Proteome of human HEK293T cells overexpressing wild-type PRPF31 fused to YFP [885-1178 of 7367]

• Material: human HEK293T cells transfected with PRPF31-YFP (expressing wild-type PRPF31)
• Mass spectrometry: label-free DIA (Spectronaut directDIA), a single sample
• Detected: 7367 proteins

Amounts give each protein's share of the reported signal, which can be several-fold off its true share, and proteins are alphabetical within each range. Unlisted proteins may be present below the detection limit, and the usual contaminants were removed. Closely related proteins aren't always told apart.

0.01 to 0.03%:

| symbol | name |
| --- | --- |
| AAMP | Angio-associated migratory cell protein |
| ABCF2 | ATP-binding cassette sub-family F member 2 |
| ABRACL | Costars family protein ABRACL |
| ACBD3 | Golgi resident protein GCP60 |
| ACSL3 | Fatty acid CoA ligase Acsl3 |
| ACTA2 | Actin, aortic smooth muscle |
| ACTR1A | Alpha-centractin |
| ADAR | Double-stranded RNA-specific adenosine deaminase |
| ADI1 | Acireductone dioxygenase |
| AGK | Acylglycerol kinase, mitochondrial |
| AHCYL1 | S-adenosylhomocysteine hydrolase-like protein 1 |
| ALDH2 | Aldehyde dehydrogenase, mitochondrial |
| ANXA7 | Annexin A7 |
| AP1G1 | AP-1 complex subunit gamma-1 |
| AP2B1 | AP-2 complex subunit beta |
| AP2M1 | AP-2 complex subunit mu |
| ARL3 | ADP-ribosylation factor-like protein 3 |
| ARPC1A | Actin-related protein 2/3 complex subunit 1A |
| ARPC2 | Actin-related protein 2/3 complex subunit 2 |
| ARPC3 | Actin-related protein 2/3 complex subunit 3 |
| ATAD3B | ATPase family AAA domain-containing protein 3B |
| ATOX1 | Copper transport protein ATOX1 |
| ATP5ME | ATP synthase F(0) complex subunit e, mitochondrial |
| ATP6V1B2 | V-type proton ATPase subunit B, brain isoform |
| ATP6V1E1 | V-type proton ATPase subunit E 1 |
| ATP6V1G1 | V-type proton ATPase subunit G 1 |
| ATXN2 | Ataxin-2 |
| ATXN2L | Ataxin-2-like protein |
| BAG2 | BAG family molecular chaperone regulator 2 |
| BLMH | Bleomycin hydrolase |
| BOP1 | Ribosome biogenesis protein BOP1 |
| BPNT1 | 3'(2'),5'-bisphosphate nucleotidase 1 |
| CAPNS1 | Calpain small subunit 1 |
| CARHSP1 | Calcium-regulated heat-stable protein 1 |
| CBX1 | Chromobox protein homolog 1 |
| CBX5 | Chromobox protein homolog 5 |
| CCDC124 | Coiled-coil domain-containing protein 124 |
| CD2AP | CD2-associated protein |
| CDC42 | Cell division control protein 42 homolog |
| CDK11B | Cyclin-dependent kinase 11B |
| CELF1 | CUGBP Elav-like family member 1 |
| CHCHD3 | MICOS complex subunit MIC19 |
| CHMP4B | Charged multivesicular body protein 4b |
| CHORDC1 | Cysteine and histidine-rich domain-containing protein 1 |
| CIAPIN1 | Anamorsin |
| CIRBP | Cold-inducible RNA-binding protein |
| CISD2 | CDGSH iron-sulfur domain-containing protein 2 |
| CKAP4 | Cytoskeleton-associated protein 4 |
| CKAP5 | Cytoskeleton-associated protein 5 |
| CLIC4 | Chloride intracellular channel protein 4 |
| CLUH | Clustered mitochondria protein homolog |
| CNN3 | Calponin-3 |
| CNPY2 | Protein canopy homolog 2 |
| COA6 | Cytochrome c oxidase assembly factor 6 homolog |
| COPE | Coatomer subunit epsilon |
| COPS2 | COP9 signalosome complex subunit 2 |
| COPS4 | COP9 signalosome complex subunit 4 |
| COPS8 | COP9 signalosome complex subunit 8 |
| CORO1C | Coronin-1C |
| COTL1 | Coactosin-like protein |
| COX6B1 | Cytochrome c oxidase subunit 6B1 |
| COX7A2 | Cytochrome c oxidase subunit 7A2, mitochondrial |
| CPNE8 | Copine-8 |
| CPOX | Oxygen-dependent coproporphyrinogen-III oxidase, mitochondrial |
| CPSF7 | Cleavage and polyadenylation specificity factor subunit 7 |
| CSK | Tyrosine-protein kinase CSK |
| CSNK2A1 | Casein kinase II subunit alpha |
| CTBP2 | C-terminal-binding protein 2 |
| CTNNBL1 | Beta-catenin-like protein 1 |
| CTTN | Src substrate cortactin |
| CUL2 | Cullin-2 |
| CUL4B | Cullin-4B |
| DAZAP1 | DAZ-associated protein 1 |
| DBI | Acyl-CoA-binding protein |
| DDX23 | Probable ATP-dependent RNA helicase DDX23 |
| DDX27 | Probable ATP-dependent RNA helicase DDX27 |
| DDX47 | Probable ATP-dependent RNA helicase DDX47 |
| DHCR24 | Delta(24)-sterol reductase |
| DHX8 | ATP-dependent RNA helicase DHX8 |
| DKC1 | H/ACA ribonucleoprotein complex subunit DKC1 |
| DNAAF5 | Dynein axonemal assembly factor 5 |
| DNAJB1 | DnaJ homolog subfamily B member 1 |
| DNAJC9 | DnaJ homolog subfamily C member 9 |
| DPYSL5 | Dihydropyrimidinase-related protein 5 |
| DYNLRB1 | Dynein light chain roadblock-type 1 |
| ECI1 | Enoyl-CoA delta isomerase 1, mitochondrial |
| EIF1B | Eukaryotic translation initiation factor 1b |
| EIF2B1 | Translation initiation factor eIF2B subunit alpha |
| EIF4E | Eukaryotic translation initiation factor 4E |
| ELAC2 | Zinc phosphodiesterase ELAC protein 2 |
| ELOC | Elongin-C |
| EML4 | Echinoderm microtubule-associated protein-like 4 |
| ENAH | Protein enabled homolog |
| ENY2 | Transcription and mRNA export factor ENY2 |
| EPHX1 | Epoxide hydrolase 1 |
| ERLIN2 | Erlin-2 |
| ERP44 | Endoplasmic reticulum resident protein 44 |
| FAF1 | FAS-associated factor 1 |
| FTSJ3 | pre-rRNA 2'-O-ribose RNA methyltransferase FTSJ3 |
| G6PD | Glucose-6-phosphate 1-dehydrogenase |
| GEMIN5 | Gem-associated protein 5 |
| GMFB | Glia maturation factor beta |
| GNA13 | Guanine nucleotide-binding protein subunit alpha-13 |
| GNAS | Guanine nucleotide-binding protein G(s) subunit alpha isoforms XLas |
| GNB1 | Guanine nucleotide-binding protein G(I)/G(S)/G(T) subunit beta-1 |
| GNPDA1 | Glucosamine-6-phosphate deaminase 1 |
| GRB2 | Growth factor receptor-bound protein 2 |
| GRSF1 | G-rich sequence factor 1 |
| GRWD1 | Glutamate-rich WD repeat-containing protein 1 |
| GTF2F2 | General transcription factor IIF subunit 2 |
| H1-10 | Histone H1.10 |
| H1-4 | Histone H1.4 |
| HCFC1 | Host cell factor 1 |
| HEATR1 | HEAT repeat-containing protein 1 |
| HLA-A | HLA class I histocompatibility antigen, A alpha chain |
| HMGCS1 | Hydroxymethylglutaryl-CoA synthase, cytoplasmic |
| HNRNPH2 | Heterogeneous nuclear ribonucleoprotein H2 |
| HP1BP3 | Heterochromatin protein 1-binding protein 3 |
| HTATSF1 | 17S U2 SnRNP complex component HTATSF1 |
| IARS2 | Isoleucine--tRNA ligase, mitochondrial |
| IDH3B | Isocitrate dehydrogenase [NAD] subunit beta, mitochondrial |
| IK | Protein Red |
| IMPDH1 | Inosine-5'-monophosphate dehydrogenase 1 |
| ITGB1 | Integrin beta-1 |
| JPT2 | Jupiter microtubule associated homolog 2 |
| KIF2A | Kinesin-like protein KIF2A |
| KLC1 | Kinesin light chain 1 |
| KRAS | GTPase KRas |
| KRR1 | KRR1 small subunit processome component homolog |
| KRT19 | Keratin, type I cytoskeletal 19 |
| LIMA1 | LIM domain and actin-binding protein 1 |
| LMAN1 | Protein ERGIC-53 |
| LONP1 | Lon protease homolog, mitochondrial |
| LRRC40 | Leucine-rich repeat-containing protein 40 |
| LRRC47 | Leucine-rich repeat-containing protein 47 |
| LSM14A | Protein LSM14 homolog A |
| LSM2 | U6 snRNA-associated Sm-like protein LSm2 |
| LSM7 | U6 snRNA-associated Sm-like protein LSm7 |
| MAD2L1 | Mitotic spindle assembly checkpoint protein MAD2A |
| MAP2K1 | Dual specificity mitogen-activated protein kinase kinase 1 |
| MBNL2 | Muscleblind-like protein 2 |
| MCMBP | Mini-chromosome maintenance complex-binding protein |
| ME1 | NADP-dependent malic enzyme |
| METAP1 | Methionine aminopeptidase 1 |
| MPDU1 | Mannose-P-dolichol utilization defect 1 protein |
| MRPL12 | Large ribosomal subunit protein bL12m |
| MRPS22 | Small ribosomal subunit protein mS22 |
| MRPS23 | Small ribosomal subunit protein mS23 |
| MRPS27 | Small ribosomal subunit protein mS27 |
| MRPS34 | Small ribosomal subunit protein mS34 |
| MTHFD2 | Bifunctional methylenetetrahydrofolate dehydrogenase/cyclohydrolase, mitochondrial |
| NAA25 | N-alpha-acetyltransferase 25, NatB auxiliary subunit |
| NAA50 | N-alpha-acetyltransferase 50 |
| NANS | N-acetylneuraminate-9-phosphate synthase |
| NAT10 | RNA cytidine acetyltransferase |
| NDUFA4 | Cytochrome c oxidase subunit NDUFA4 |
| NDUFA8 | NADH dehydrogenase [ubiquinone] 1 alpha subcomplex subunit 8 |
| NDUFA9 | NADH dehydrogenase [ubiquinone] 1 alpha subcomplex subunit 9, mitochondrial |
| NDUFB11 | NADH dehydrogenase [ubiquinone] 1 beta subcomplex subunit 11, mitochondrial |
| NDUFS8 | NADH dehydrogenase [ubiquinone] iron-sulfur protein 8, mitochondrial |
| NKRF | NF-kappa-B-repressing factor |
| NLE1 | Notchless protein homolog 1 |
| NOC2L | Nucleolar complex protein 2 homolog |
| NOC3L | Nucleolar complex protein 3 homolog |
| NOP58 | Nucleolar protein 58 |
| NRDC | Nardilysin |
| NSFL1C | NSFL1 cofactor p47 |
| NUP205 | Nuclear pore complex protein Nup205 |
| NUP50 | Nuclear pore complex protein Nup50 |
| NUP62 | Nuclear pore glycoprotein p62 |
| NUP93 | Nuclear pore complex protein Nup93 |
| PAK2 | Serine/threonine-protein kinase PAK 2 |
| PCYOX1 | Prenylcysteine oxidase 1 |
| PDCD10 | Programmed cell death protein 10 |
| PDCD11 | Protein RRP5 homolog |
| PDCD2L | Programmed cell death protein 2-like |
| PDCD6 | Programmed cell death protein 6 |
| PDCD6IP | Programmed cell death 6-interacting protein |
| PDLIM1 | PDZ and LIM domain protein 1 |
| PFDN5 | Prefoldin subunit 5 |
| PGLS | 6-phosphogluconolactonase |
| PGM1 | Phosphoglucomutase-1 |
| PGM2 | Phosphopentomutase |
| PGM3 | Phosphoacetylglucosamine mutase |
| PGP | Glycerol-3-phosphate phosphatase |
| PIN1 | Peptidyl-prolyl cis-trans isomerase NIMA-interacting 1 |
| PITPNB | Phosphatidylinositol transfer protein beta isoform |
| PM20D2 | Xaa-Arg dipeptidase |
| PMPCB | Mitochondrial-processing peptidase subunit beta |
| PNPT1 | Polyribonucleotide nucleotidyltransferase 1, mitochondrial |
| POLR1C | DNA-directed RNA polymerases I and III subunit RPAC1 |
| POTEJ | POTE ankyrin domain family member J |
| PPIE | Peptidyl-prolyl cis-trans isomerase E |
| PPIH | Peptidyl-prolyl cis-trans isomerase H |
| PPP5C | Serine/threonine-protein phosphatase 5 |
| PRPF3 | U4/U6 small nuclear ribonucleoprotein Prp3 |
| PRPF6 | Pre-mRNA-processing factor 6 |
| PRRC2C | Protein PRRC2C |
| PSMD14 | 26S proteasome non-ATPase regulatory subunit 14 |
| PSME2 | Proteasome activator complex subunit 2 |
| PTPA | Serine/threonine-protein phosphatase 2A activator |
| RAB14 | Ras-related protein Rab-14 |
| RAB18 | Ras-related protein Rab-18 |
| RAB1B | Ras-related protein Rab-1B |
| RAB21 | Ras-related protein Rab-21 |
| RANBP2 | E3 SUMO-protein ligase RanBP2 |
| RBM12 | RNA-binding protein 12 |
| REEP5 | Receptor expression-enhancing protein 5 |
| RFC2 | Replication factor C subunit 2 |
| RHEB | GTP-binding protein Rheb |
| RNPEP | Aminopeptidase B |
| RO60 | RNA-binding protein RO60 |
| RPF2 | Ribosome production factor 2 homolog |
| RPS15 | Small ribosomal subunit protein uS19 |
| RPS26 | Small ribosomal subunit protein eS26 |
| RPS29 | Small ribosomal subunit protein uS14 |
| RRM2 | Ribonucleoside-diphosphate reductase subunit M2 |
| SACM1L | Phosphatidylinositol-3-phosphatase SAC1 |
| SARS2 | Serine--tRNA ligase, mitochondrial |
| SART3 | Spliceosome associated factor 3, U4/U6 recycling protein |
| SBDS | Ribosome maturation protein SBDS |
| SCP2 | Sterol carrier protein 2 |
| SDHB | Succinate dehydrogenase [ubiquinone] iron-sulfur subunit, mitochondrial |
| SEC22B | Vesicle-trafficking protein SEC22b |
| SEC23B | Protein transport protein Sec23B |
| SEC31A | Protein transport protein Sec31A |
| SEC63 | Translocation protein SEC63 homolog |
| SEPHS1 | Selenide, water dikinase 1 |
| SEPTIN9 | Septin-9 |
| SF3A2 | Splicing factor 3A subunit 2 |
| SH3GL2 | Endophilin-A1 |
| SLC16A1 | Monocarboxylate transporter 1 |
| SLC25A12 | Electrogenic aspartate/glutamate antiporter SLC25A12, mitochondrial |
| SLC25A13 | Electrogenic aspartate/glutamate antiporter SLC25A13, mitochondrial |
| SLC25A4 | ADP/ATP translocase 1 |
| SLC25A5 | ADP/ATP translocase 2 |
| SMARCA5 | SWI/SNF-related matrix-associated actin-dependent regulator of chromatin subfamily A member 5 |
| SMC2 | Structural maintenance of chromosomes protein 2 |
| SMC4 | Structural maintenance of chromosomes protein 4 |
| SMU1 | WD40 repeat-containing protein SMU1 |
| SNRPGP15/SNRPG | Putative small nuclear ribonucleoprotein G-like protein 15 |
| SNX3 | Sorting nexin-3 |
| SOD2 | Superoxide dismutase [Mn], mitochondrial |
| SON | Protein SON |
| SPCS2 | Signal peptidase complex subunit 2 |
| SRP14 | Signal recognition particle 14 kDa protein |
| SRP68 | Signal recognition particle subunit SRP68 |
| SRP72 | Signal recognition particle subunit SRP72 |
| SRPK1 | SRSF protein kinase 1 |
| SRPRB | Signal recognition particle receptor subunit beta |
| SRSF11 | Serine/arginine-rich splicing factor 11 |
| SRSF4 | Serine/arginine-rich splicing factor 4 |
| STAU1 | Double-stranded RNA-binding protein Staufen homolog 1 |
| STT3B | Dolichyl-diphosphooligosaccharide--protein glycosyltransferase subunit STT3B |
| SULT1A1 | Sulfotransferase 1A1 |
| TARDBP | TAR DNA-binding protein 43 |
| TES | Testin |
| THOC3 | THO complex subunit 3 |
| THOP1 | Thimet oligopeptidase |
| TIMM44 | Mitochondrial import inner membrane translocase subunit TIM44 |
| TLN1 | Talin-1 |
| TMED9 | Transmembrane emp24 domain-containing protein 9 |
| TMEM33 | Transmembrane protein 33 |
| TOMM34 | Mitochondrial import receptor subunit TOM34 |
| TOMM5 | Mitochondrial import receptor subunit TOM5 homolog |
| TP53 | Cellular tumor antigen p53 |
| TPP2 | Tripeptidyl-peptidase 2 |
| TPR | Nucleoprotein TPR |
| TRAPPC3 | Trafficking protein particle complex subunit 3 |
| TRIP13 | Pachytene checkpoint protein 2 homolog |
| TSR1 | Pre-rRNA-processing protein TSR1 homolog |
| TTC1 | Tetratricopeptide repeat protein 1 |
| TUBG1 | Tubulin gamma-1 chain |
| TXLNA | Alpha-taxilin |
| TXNDC12 | Thioredoxin domain-containing protein 12 |
| TXNL1 | Thioredoxin-like protein 1 |
| TXNRD1 | Thioredoxin reductase 1, cytoplasmic |
| U2SURP | U2 snRNP-associated SURP motif-containing protein |
| UBE2E2 | Ubiquitin-conjugating enzyme E2 E2 |
| UBQLN1 | Ubiquilin-1 |
| UCK1 | Uridine-cytidine kinase 1 |
| UHRF1 | E3 ubiquitin-protein ligase UHRF1 |
| UMPS | Uridine 5'-monophosphate synthase |
| UQCRH | Cytochrome b-c1 complex subunit 6, mitochondrial |
| USP39 | Ubiquitin carboxyl-terminal hydrolase 39 |
| USP9X | Ubiquitin carboxyl-terminal hydrolase 9X |
| VBP1 | Prefoldin subunit 3 |
| VPS26A | Vacuolar protein sorting-associated protein 26A |
| WBP11 | WW domain-binding protein 11 |
| WDR3 | WD repeat-containing protein 3 |
| XPO5 | Exportin-5 |
| YARS2 | Tyrosine--tRNA ligase, mitochondrial |
| ZNF326 | DBIRD complex subunit ZNF326 |
| ZRANB2 | Zinc finger Ran-binding domain-containing protein 2 |